Lin7c (Protein lin-7 homolog C) in Rattus norvegicus [Q792I0]

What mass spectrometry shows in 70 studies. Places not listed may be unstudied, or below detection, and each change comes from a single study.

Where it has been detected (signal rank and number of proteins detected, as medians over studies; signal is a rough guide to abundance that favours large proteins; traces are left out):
• atrial cardiomyocytes [#170 of 4400 (1 study)]
• glomerulus [#550 of 6200 (1 study)]
• trigeminal ganglion [#650 of 4800 (1 study)]
• kidney tubules [#770 of 5900 (1 study)]
• cerebral cortex [#640 of 3900 (1 study)]
• lung [#770 of 5100 (3 studies, 560 to 830)]
• oligodendrocyte precursor cells [#650 of 3400 (1 study)]
• submandibular gland [#830 of 4700 (1 study)]
• cochlea [#560 of 2000 (1 study)]
• kidney [#790 of 4000 (6 studies, 480 to 1400)]
• spinal cord [#1000 of 5500 (4 studies, 980 to 1200)]
• urine [#700 of 1900 (1 study)]
• heart primordium [#1400 of 7200 (1 study)]
• heart [#1100 of 4200 (9 studies, middle half 1000 to 1500)]
• cortical neurons [#1000 of 3300 (2 studies, 590 to 1500)]
• prostate [#1100 of 3900 (1 study)]
• PC12 cells [#1100 of 3700 (2 studies, 150 to 2100)]
• spinal dorsal horn [#760 of 1700 (1 study)]
• INS-1E cells [#1500 of 6300 (2 studies, 1000 to 2000)]
• hippocampus [#1300 of 4400 (9 studies, middle half 680 to 1700)]
• brain [#1200 of 3200 (9 studies, middle half 620 to 1300)]
• primitive heart tube [#1700 of 7100 (1 study)]
• INS-1 cells [#1600 of 5000 (1 study)]
• right ventricle [#1700 of 5300 (1 study)]
• heart ventricle [#1100 of 2100 (1 study)]
• neurointermediate lobe of pituitary [#2000 of 7400 (2 studies, 1800 to 2200)]
• cardiomyocytes [#1600 of 4700 (2 studies, 1100 to 2100)]
• INS-1 832/13 cells [#1400 of 3200 (1 study)]
• heart left ventricle [#1400 of 3400 (3 studies, 1400 to 1800)]
• medial amygdala [#1600 of 4500 (1 study)]
• skeletal muscle [#1300 of 2600 (2 studies, 1100 to 1400)]
• left ventricle [#1800 of 5400 (1 study)]
• right atrium [#1900 of 5700 (1 study)]
• bone marrow mesenchymal stromal cells [#2200 of 7300 (1 study)]
• left atrium [#2000 of 5600 (1 study)]
• liver [#1400 of 2800 (5 studies, 1100 to 1800)]
• spleen [#1400 of 2600 (1 study)]
• neocortex [#1600 of 3300 (1 study)]
• R28 cells [#2000 of 4200 (1 study)]
• medial prefrontal cortex [#2100 of 4500 (1 study)]
• testis [#1800 of 2900 (3 studies, 1600 to 2200)]
• cerebellum molecular layer [#2700 of 5100 (1 study)]
• frontal cortex [#3200 of 5800 (2 studies, 1800 to 4500)]
• cerebellar white matter [#3200 of 4900 (1 study)]
• cultured neuronal cells [#4100 of 6300 (1 study)]

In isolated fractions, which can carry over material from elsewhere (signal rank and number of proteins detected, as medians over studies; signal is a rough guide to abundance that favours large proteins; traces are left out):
• striatum, membranes [#620 of 2400 (1 study)]
• INS-1E cells, nucleus [#1500 of 9300 (1 study)]
• INS-1E cells, membranes [#1800 of 9300 (1 study)]

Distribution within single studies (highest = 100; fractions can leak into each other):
• brain 100, kidney 52, lung 43, heart 25, down to testis 12
• kidney 100, lung 83, skeletal muscle 40, testis 24
• fractions of INS-1E cells: nucleus 100, membranes 56, whole 50, cytoplasm 44

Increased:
• 7-day myotubes vs undifferentiated myoblasts, in membrane-enriched fraction of rat L6 myoblast cell line differentiated into myotubes: 1.4× (n=3)

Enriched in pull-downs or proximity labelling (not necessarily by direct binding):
• AKAP2 immunoprecipitation vs control IgG, in anti-AKAP2 immunoprecipitations from primary rat cardiac fibroblasts: quantified only in AKAP2 IP (n=3)

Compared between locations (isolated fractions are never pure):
• brain vs liver, in Rattus norvegicus: quantified only in brain (n=3)
• nucleus vs total lysate, in Rattus norvegicus INS-1E cells: 1.8× higher (n=3)
• kidney vs liver, in Rattus norvegicus: quantified only in kidney (n=3)
• liver vs brain, in Rattus norvegicus: 4.4× lower (n=8, technical repeats)
• leg muscle vs kidney, in Rattus norvegicus: 2.3× lower (n=4)
• testis vs kidney, in Rattus norvegicus: 4× lower (n=4)